**Cricetulus griseus 14 kDa phosphohistidine phosphatase (Phpt1)**

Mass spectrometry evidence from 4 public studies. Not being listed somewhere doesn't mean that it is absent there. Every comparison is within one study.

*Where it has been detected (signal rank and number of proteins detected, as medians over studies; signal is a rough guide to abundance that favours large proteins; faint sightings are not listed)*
CHO-K1 cells — rank 2200 of 3700 (4 studies, 440 to 2800)
CHO-K1GS cells — rank 3200 of 4700 (1 study)

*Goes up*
non-antibody-producing CHO-K1GS cells grown in shake-flask culture | stationary phase (168 h) vs exponential growth phase (96 h) | 1.5x (n=4)